Title: Serine/threonine-protein kinase N2 (Pkn2), Rattus norvegicus

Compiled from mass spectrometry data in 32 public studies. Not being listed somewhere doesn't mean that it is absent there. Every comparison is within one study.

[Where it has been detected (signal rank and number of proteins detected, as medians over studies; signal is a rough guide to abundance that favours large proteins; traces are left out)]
* INS-1 832/13 cells [#1100 of 3200 (1 study)]
* Sertoli cells [#1400 of 4400 (1 study)]
* primitive heart tube [#1800 of 7100 (1 study)]
* heart primordium [#1900 of 7200 (1 study)]
* oligodendrocyte precursor cells [#1400 of 3400 (1 study)]
* atrial cardiomyocytes [#1600 of 4400 (1 study)]
* cardiomyocytes [#1900 of 5500 (1 study)]
* INS-1 cells [#2000 of 5000 (1 study)]
* PC12 cells [#1600 of 3600 (3 studies, 970 to 2400)]
* spermatids [#1800 of 4200 (1 study)]
* spinal cord [#2200 of 6200 (3 studies, 1200 to 3700)]
* spermatocytes [#1900 of 4300 (1 study)]
* right ventricle [#1700 of 3200 (2 studies, 420 to 3000)]
* heart [#2300 of 5300 (4 studies, 950 to 4400)]
* testis [#1800 of 2900 (3 studies, 1800 to 3200)]
* lung [#2500 of 5100 (3 studies, 1700 to 2700)]
* neurointermediate lobe of pituitary [#3000 of 7400 (2 studies, 2200 to 3800)]
* right atrium [#2800 of 5700 (1 study)]
* trigeminal ganglion [#2600 of 4800 (1 study)]
* left atrium [#2900 of 5600 (1 study)]
* left ventricle [#2900 of 5400 (1 study)]
* cultured neuronal cells [#3200 of 6300 (1 study)]
* lateral septum [#2500 of 3800 (1 study)]
* liver [#2900 of 4900 (2 studies, 1600 to 4200)]
* kidney [#3000 of 5100 (5 studies, 1000 to 4900)]
* kidney tubules [#3400 of 5900 (1 study)]
* INS-1E cells [#4800 of 10000 (1 study)]
* glomerulus [#3800 of 6200 (1 study)]
* bone marrow mesenchymal stromal cells [#4700 of 7300 (1 study)]

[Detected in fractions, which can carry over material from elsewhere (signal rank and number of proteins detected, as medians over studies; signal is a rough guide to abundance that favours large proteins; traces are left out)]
* L6 myoblasts, membranes [#1400 of 6200 (1 study)]

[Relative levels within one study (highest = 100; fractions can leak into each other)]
* heart 100, kidney 21, brain 21, liver 18, down to spleen 15
* fractions of INS-1E cells: cytoplasm 100, whole 34, membranes 9, nucleus 7

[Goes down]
* rat PC12 cells (total cell lysate); ATG5 knockout vs wild type: 1.7-fold (n=3)

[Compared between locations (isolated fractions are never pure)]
* Rattus norvegicus INS-1E cells; cytoplasm vs total lysate: 2.2-fold higher (n=3)
* Rattus norvegicus INS-1E cells; membrane fraction vs total lysate: 4.7-fold lower (n=3)
* Rattus norvegicus INS-1E cells; nucleus vs total lysate: 4.9-fold lower (n=3)